# Peptidyl-prolyl cis-trans isomerase 8 (cyn-8), Caenorhabditis elegans

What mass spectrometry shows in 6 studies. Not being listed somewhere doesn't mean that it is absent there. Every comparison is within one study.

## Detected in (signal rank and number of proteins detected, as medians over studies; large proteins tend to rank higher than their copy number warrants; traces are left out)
embryo: rank 1300 of 1900 (1 study)
whole animal: rank 2400 of 6000 (1 study)
young adult: rank 2800 of 4900 (1 study)
whole body: rank 3600 of 5300 (1 study)

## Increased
insoluble protein aggregates from Caenorhabditis elegans | day 6 vs day 0, wild type | 3.3× (n=3)

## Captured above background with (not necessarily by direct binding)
oligo(dT) pull-downs from young adult vhl-1(ok161) mutant Caenorhabditis elegans worms | UV-crosslinked vs non-crosslinked oligo(dT) capture, vhl-1(ok161) mutant | 11× (n=2)